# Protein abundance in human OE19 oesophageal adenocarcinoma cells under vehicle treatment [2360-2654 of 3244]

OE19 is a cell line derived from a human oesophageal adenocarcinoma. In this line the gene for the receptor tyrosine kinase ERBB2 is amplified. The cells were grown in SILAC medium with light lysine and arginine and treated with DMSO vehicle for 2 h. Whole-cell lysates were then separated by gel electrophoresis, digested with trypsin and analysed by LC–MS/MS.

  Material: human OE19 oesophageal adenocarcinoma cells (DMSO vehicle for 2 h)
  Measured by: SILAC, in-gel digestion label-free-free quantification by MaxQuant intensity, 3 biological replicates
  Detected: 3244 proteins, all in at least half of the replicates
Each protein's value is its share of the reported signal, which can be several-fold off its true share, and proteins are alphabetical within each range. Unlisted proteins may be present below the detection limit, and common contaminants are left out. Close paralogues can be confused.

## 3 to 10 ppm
  Angio-associated migratory cell protein (AAMP)
  Alanyl-tRNA editing protein Aarsd1 (AARSD1)
  (Lyso)-N-acylphosphatidylethanolamine lipase (ABHD4)
  Active breakpoint cluster region-related protein (ABR)
  Lysophosphatidic acid phosphatase type 6 (ACP6)
  Acetyl-coenzyme A synthetase, cytoplasmic (ACSS2)
  Arf-GAP with dual PH domain-containing protein 1 (ADAP1)
  Acylglycerol kinase, mitochondrial (AGK)
  Protein argonaute-2 (AGO2/AGO3)
  1-acyl-sn-glycerol-3-phosphate acyltransferase beta (AGPAT2)
  1-acyl-sn-glycerol-3-phosphate acyltransferase gamma (AGPAT3)
  Dol-P-Man:Man(5)GlcNAc(2)-PP-Dol alpha-1,3-mannosyltransferase (ALG3)
  Dolichyl pyrophosphate Glc1Man9GlcNAc2 alpha-1,3-glucosyltransferase (ALG8)
  AP-3 complex subunit beta-1 (AP3B1)
  MICOS complex subunit MIC27 (APOOL)
  DCC-interacting protein 13-alpha (APPL1)
  ADP-ribosylation factor-related protein 1 (ARFRP1)
  Rho guanine nucleotide exchange factor 2 (ARHGEF2)
  ADP-ribosylation factor-like protein 2 (ARL2)
  Arpin (ARPIN)
  Activating signal cointegrator 1 complex subunit 1 (ASCC1)
  Activating signal cointegrator 1 complex subunit 2 (ASCC2)
  Astrotactin-2 (ASTN2)
  Renin receptor (ATP6AP2)
  Late secretory pathway protein AVL9 homolog (AVL9)
  Apoptosis facilitator Bcl-2-like protein 14 (BCL2L14)
  Bcl-2-like protein 15 (BCL2L15)
  Lys-63-specific deubiquitinase BRCC36 (BRCC3)
  Bromodomain-containing protein 2 (BRD2)
  Carbonic anhydrase-related protein (CA8)
  Calretinin (CALB2)
  Calcium-binding and coiled-coil domain-containing protein 2 (CALCOCO2)
  Caspase-7 (CASP7)
  Core-binding factor subunit beta (CBFB)
  Chromobox protein homolog 5 (CBX5)
  Coiled-coil domain-containing protein 43 (CCDC43)
  Cyclin-dependent kinase 9 (CDK9)
  Cell adhesion molecule CEACAM1 (CEACAM1)
  Cell adhesion molecule CEACAM5 (CEACAM5)
  Cilia- and flagella-associated protein 20 (CFAP20)
  Chromatin accessibility complex protein 1 (CHRAC1)
  Conserved oligomeric Golgi complex subunit 1 (COG1)
  Conserved oligomeric Golgi complex subunit 2 (COG2)
  Conserved oligomeric Golgi complex subunit 5 (COG5)
  Cleavage and polyadenylation specificity factor subunit 7 (CPSF7)
  Crooked neck-like protein 1 (CRNKL1)
  Casein kinase I isoform delta (CSNK1D)
  Cysteine and glycine-rich protein 1 (CSRP1)
  Cleavage stimulation factor subunit 1 (CSTF1)
  Disabled homolog 2-interacting protein (DAB2IP)
  Drebrin (DBN1)
  Dephospho-CoA kinase domain-containing protein (DCAKD)
  DNA damage-binding protein 2 (DDB2)
  Peroxisomal 2,4-dienoyl-CoA reductase [(3E)-enoyl-CoA-producing] (DECR2)
  Deoxyguanosine kinase, mitochondrial (DGUOK)
  Dihydrofolate reductase (DHFR/DHFR2)
  Dehydrogenase/reductase SDR family member 13 (DHRS13)
  ATP synthase subunit s, mitochondrial (DMAC2L)
  Dynein axonemal assembly factor 10 (DNAAF10)
  DnaJ homolog subfamily C member 5 (DNAJC5)
  Deoxyribonuclease-1 (DNASE1)
  Deoxyhypusine hydroxylase (DOHH)
  Desmocollin-2 (DSC2)
  Dynein light chain 2, cytoplasmic (DYNLL2)
  Egl nine homolog 1 (EGLN1)
  Interferon-induced, double-stranded RNA-activated protein kinase (EIF2AK2)
  Ectonucleoside triphosphate diphosphohydrolase 8 (ENTPD8)
  3'-5' exoribonuclease 1 (ERI1)
  Extended synaptotagmin-1 (ESYT1)
  Exocyst complex component 4 (EXOC4)
  Exocyst complex component 5 (EXOC5)
  Exosome complex component RRP4 (EXOSC2)
  Exosome complex component MTR3 (EXOSC6)
  FAS-associated death domain protein (FADD)
  Protein FAM98A (FAM98A)
  Protein FAM98C (FAM98C)
  Fatty acid synthase (FASN)
  Acyl-coenzyme A diphosphatase FITM2 (FITM2)
  Protein farnesyltransferase subunit beta (FNTB)
  Alpha-(1,6)-fucosyltransferase (FUT8)
  Large ribosomal subunit protein mL64 (GADD45GIP1)
  Polypeptide N-acetylgalactosaminyltransferase 6 (GALNT6)
  Gigaxonin (GAN)
  Glycine amidinotransferase, mitochondrial (GATM)
  Grancalcin (GCA)
  Ganglioside-induced differentiation-associated protein 1 (GDAP1)
  DNA replication complex GINS protein SLD5 (GINS4)
  Glycolipid transfer protein (GLTP)
  Glutamine synthetase (GLUL)
  Golgin subfamily A member 1 (GOLGA1)
  Glycerol-3-phosphate dehydrogenase, mitochondrial (GPD2)
  Protein Aster-C (GRAMD1C)
  Glycogen synthase kinase-3 beta (GSK3B)
  Beta-glucuronidase (GUSB)
  Hydroxyacylglutathione hydrolase, mitochondrial (HAGH)
  HBS1-like protein (HBS1L)
  Histone deacetylase 1 (HDAC1)
  5'-deoxynucleotidase HDDC2 (HDDC2)
  Guanosine-3',5'-bis(diphosphate) 3'-pyrophosphohydrolase MESH1 (HDDC3)
  HEAT repeat-containing protein 3 (HEATR3)
  E3 ubiquitin-protein ligase HECTD3 (HECTD3)
  HIG1 domain family member 1A, mitochondrial (HIGD1A)
  Protein Hikeshi (HIKESHI)
  HLA class I histocompatibility antigen, C alpha chain (HLA-C)
  Histamine N-methyltransferase (HNMT)
  HCLS1-binding protein 3 (HS1BP3)
  Heat shock 70 kDa protein 4L (HSPA4L)
  Isoleucine--tRNA ligase, cytoplasmic (IARS1)
  Protein IMPACT (IMPACT)
  Ras GTPase-activating-like protein IQGAP2 (IQGAP2)
  Iron-sulfur cluster assembly 2 homolog, mitochondrial (ISCA2)
  Integrin beta-5 (ITGB5)
  GTPase KRas (KRAS)
  Kynurenine--oxoglutarate transaminase 3 (KYAT3)
  LanC-like protein 2 (LANCL2)
  La-related protein 7 (LARP7)
  Leucine--tRNA ligase, mitochondrial (LARS2)
  Ribosomal biogenesis protein LAS1L (LAS1L)
  Lactase/phlorizin hydrolase (LCT)
  Lysophospholipid acyltransferase LPCAT4 (LPCAT4)
  Leucine-rich repeat-containing protein 1 (LRRC1)
  Leucine-rich repeat-containing protein 40 (LRRC40)
  LYR motif-containing protein 4 (LYRM4)
  m-AAA protease-interacting protein 1, mitochondrial (MAIP1)
  Endoplasmic reticulum mannosyl-oligosaccharide 1,2-alpha-mannosidase (MAN1B1)
  Lysosomal alpha-mannosidase (MAN2B1)
  Microtubule-associated protein 1S (MAP1S)
  Microtubule-associated protein 4 (MAP4)
  Mitogen-activated protein kinase 13 (MAPK13)
  Mitogen-activated protein kinase 14 (MAPK14)
  Mitochondrial antiviral-signaling protein (MAVS)
  Nucleotidyltransferase MB21D2 (MB21D2)
  Methylcrotonoyl-CoA carboxylase subunit alpha, mitochondrial (MCCC1)
  Enoyl-[acyl-carrier-protein] reductase, mitochondrial (MECR)
  Mitofusin-1 (MFN1)
  Uncharacterized protein MISP3 (MISP3)
  Methylmalonyl-CoA mutase, mitochondrial (MMUT)
  MOB kinase activator 2 (MOB2)
  MAGUK p55 subfamily member 7 (MPP7)
  MRG/MORF4L-binding protein (MRGBP)
  Large ribosomal subunit protein uL22m (MRPL22)
  Large ribosomal subunit protein mL50 (MRPL50)
  Small ribosomal subunit protein uS10m (MRPS10)
  Small ribosomal subunit protein mS33 (MRPS33)
  Small ribosomal subunit protein bS6m (MRPS6)
  mRNA turnover protein 4 homolog (MRTO4)
  Mitochondrial peptide methionine sulfoxide reductase (MSRA)
  Methionine-R-sulfoxide reductase B2, mitochondrial (MSRB2)
  Diphosphomevalonate decarboxylase (MVD)
  c-Myc-binding protein (MYCBP)
  Myeloid differentiation primary response protein MyD88 (MYD88)
  Myoferlin (MYOF)
  RNA cytidine acetyltransferase (NAT10)
  SH2/SH3 adapter protein NCK1 (NCK1)
  Nck-associated protein 1 (NCKAP1)
  NADH dehydrogenase [ubiquinone] 1 alpha subcomplex subunit 2 (NDUFA2)
  NADH dehydrogenase [ubiquinone] 1 alpha subcomplex assembly factor 3 (NDUFAF3)
  NADH dehydrogenase [ubiquinone] 1 beta subcomplex subunit 9 (NDUFB9)
  NADH dehydrogenase [ubiquinone] iron-sulfur protein 5 (NDUFS5)
  NADH dehydrogenase [ubiquinone] flavoprotein 3, mitochondrial (NDUFV3)
  Nebulette (NEBL)
  Serine/threonine-protein kinase Nek9 (NEK9)
  Negative elongation factor C/D (NELFCD)
  Negative elongation factor E (NELFE)
  Neudesin (NENF)
  NFU1 iron-sulfur cluster scaffold homolog, mitochondrial (NFU1)
  60S ribosomal export protein NMD3 (NMD3)
  Neuronal cell adhesion molecule (NRCAM)
  NEDD8 ultimate buster 1 (NUB1)
  Diphosphoinositol polyphosphate phosphohydrolase 2 (NUDT4)
  FMR1-interacting protein NUFIP2 (NUFIP2)
  Nucleoporin Nup43 (NUP43)
  Nuclear pore complex protein Nup88 (NUP88)
  Oxysterol-binding protein-related protein 11 (OSBPL11/OSBPL10)
  Oxidation resistance protein 1 (OXR1)
  RNA polymerase II-associated factor 1 homolog (PAF1)
  Platelet-activating factor acetylhydrolase 2, cytoplasmic (PAFAH2)
  Polyadenylate-binding protein-interacting protein 1 (PAIP1)
  Bifunctional 3'-phosphoadenosine 5'-phosphosulfate synthase 1 (PAPSS1)
  3',5'-cyclic-AMP phosphodiesterase 7B (PDE7B/PDE7A)
  p53 and DNA damage-regulated protein 1 (PDRG1)
  PDZ domain-containing protein 11 (PDZD11)
  Peroxisomal biogenesis factor 3 (PEX3)
  6-phosphofructo-2-kinase/fructose-2,6-bisphosphatase 2 (PFKFB2)
  Geranylgeranyl transferase type-1 subunit beta (PGGT1B)
  Phosphoglucomutase-1 (PGM1)
  Pirin (PIR)
  Pleckstrin homology domain-containing family F member 2 (PLEKHF2)
  Plexin-B2 (PLXNB2)
  Bifunctional polynucleotide phosphatase/kinase (PNKP)
  DNA polymerase beta (POLB)
  DNA-directed RNA polymerases I and III subunit RPAC2 (POLR1D)
  Protein phosphatase 1A (PPM1A)
  Protein phosphatase 1B (PPM1B)
  Protein phosphatase inhibitor 2 (PPP1R2/PPP1R2B)
  Protein regulator of cytokinesis 1 (PRC1)
  Guanine nucleotide-exchange factor SEC12 (PREB)
  Prolyl endopeptidase-like (PREPL)
  Protein kinase C delta type (PRKCD)
  Interferon-inducible double-stranded RNA-dependent protein kinase activator A (PRKRA)
  Pre-mRNA-processing factor 40 homolog A (PRPF40A)
  26S proteasome non-ATPase regulatory subunit 10 (PSMD10)
  26S proteasome non-ATPase regulatory subunit 9 (PSMD9)
  Proteasome assembly chaperone 3 (PSMG3)
  Protein-tyrosine kinase 6 (PTK6)
  Pyrroline-5-carboxylate reductase 3 (PYCR3)
  Glycogen phosphorylase, liver form (PYGL)
  Queuine tRNA-ribosyltransferase catalytic subunit 1 (QTRT1)
  Rab11 family-interacting protein 1 (RAB11FIP1)
  Ras-related protein Rab-9A (RAB9A/RAB9B)
  Geranylgeranyl transferase type-2 subunit beta (RABGGTB)
  Guanine nucleotide exchange factor MSS4 (RABIF)
  Rab-like protein 3 (RABL3)
  Ras-related C3 botulinum toxin substrate 3 (RAC3)
  RNA guanine-N7 methyltransferase activating subunit (RAMAC/RAMACL)
  Mitochondrial Rho GTPase 2 (RHOT2)
  Ribonuclease H2 subunit B (RNASEH2B)
  Ribonuclease H2 subunit C (RNASEH2C)
  Ras-related GTP-binding protein C (RRAGC/RRAGD)
  U3 small nucleolar RNA-interacting protein 2 (RRP9)
  RWD domain-containing protein 1 (RWDD1)
  Signal peptidase complex catalytic subunit SEC11C (SEC11C)
  Protein transport protein Sec31A (SEC31A)
  Selenoprotein S (SELENOS)
  Thioredoxin reductase-like selenoprotein T (SELENOT)
  Serpin B8 (SERPINB8)
  Actin-histidine N-methyltransferase (SETD3)
  Splicing factor 3B subunit 2 (SF3B2)
  NAD-dependent protein deacetylase sirtuin-2 (SIRT2)
  NAD-dependent protein deacetylase sirtuin-3, mitochondrial (SIRT3)
  Superkiller complex protein 8 (SKIC8)
  Mitochondrial thiamine pyrophosphate carrier (SLC25A19)
  Mitochondrial glutathione transporter SLC25A40 (SLC25A40)
  Zinc transporter ZIP11 (SLC39A11)
  Choline transporter-like protein 1 (SLC44A1)
  Sarcolemmal membrane-associated protein (SLMAP)
  Small acidic protein (SMAP)
  Histone-lysine N-methyltransferase SMYD3 (SMYD3)
  Vacuolar-sorting protein SNF8 (SNF8)
  Sorting nexin-8 (SNX8)
  Signal peptidase complex subunit 1 (SPCS1)
  SPRY domain-containing protein 7 (SPRYD7)
  Serine palmitoyltransferase 2 (SPTLC2)
  CMP-N-acetylneuraminate-beta-galactosamide-alpha-2,3-sialyltransferase 1 (ST3GAL1)
  StAR-related lipid transfer protein 9 (STARD9)
  Starch-binding domain-containing protein 1 (STBD1)
  Serine/threonine-protein kinase 26 (STK26)
  Serine/threonine-protein kinase 38 (STK38)
  STE20/SPS1-related proline-alanine-rich protein kinase (STK39)
  Striatin (STRN)
  Striatin-4 (STRN4)
  Syntaxin-4 (STX4)
  Syntaxin-5 (STX5)
  Syntaxin-binding protein 1 (STXBP1)
  Transcription elongation factor SPT4 (SUPT4H1)
  Surfeit locus protein 1 (SURF1)
  Switch-associated protein 70 (SWAP70)
  TATA-binding protein-associated factor 2N (TAF15)
  Tubulin-specific chaperone E (TBCE)
  Telomere length regulation protein TEL2 homolog (TELO2)
  Transcription factor A, mitochondrial (TFAM)
  Mitochondrial import inner membrane translocase subunit Tim8 B (TIMM8B)
  Thymidine kinase, cytosolic (TK1)
  Transmembrane emp24 domain-containing protein 1 (TMED1)
  Transmembrane emp24 domain-containing protein 7 (TMED7/TICAM2)
  Transmembrane protein 161A (TMEM161A)
  Transmembrane protein 230 (TMEM230)
  Transmembrane protein 45B (TMEM45B)
  Transmembrane protein 70, mitochondrial (TMEM70)
  Mitochondrial import receptor subunit TOM20 homolog (TOMM20)
  Tumor protein p63-regulated gene 1-like protein (TPRG1L)
  Transformer-2 protein homolog alpha (TRA2A)
  TNF receptor-associated factor 2 (TRAF2)
  Trafficking protein particle complex subunit 5 (TRAPPC5)
  Cdc42-interacting protein 4 (TRIP10)
  Pachytene checkpoint protein 2 homolog (TRIP13)
  Tetratricopeptide repeat protein 9C (TTC9C)
  Thioredoxin domain-containing protein 9 (TXNDC9)
  Thioredoxin reductase 2, mitochondrial (TXNRD2)
  Ubiquitin-like domain-containing CTD phosphatase 1 (UBLCP1)
  Upstream-binding protein 1 (UBP1)
  E3 ubiquitin-protein ligase UBR5 (UBR5)
  Ufm1-specific protease 2 (UFSP2)
  E3 ubiquitin-protein ligase UHRF1 (UHRF1)
  Regulator of nonsense transcripts 1 (UPF1)
  Cytochrome b-c1 complex subunit 9 (UQCR10)
  Valine--tRNA ligase (VARS1)
  Vacuolar protein sorting-associated protein 18 homolog (VPS18)
  Serine/threonine-protein kinase VRK1 (VRK1)
  Actin nucleation-promoting factor WASL (WASL)
  tRNA (guanine-N(7)-)-methyltransferase non-catalytic subunit WDR4 (WDR4)
  Exportin-5 (XPO5)
  Transcriptional coactivator YAP1 (YAP1)
  Protein YIPF6 (YIPF6)
  Zinc finger Ran-binding domain-containing protein 2 (ZRANB2)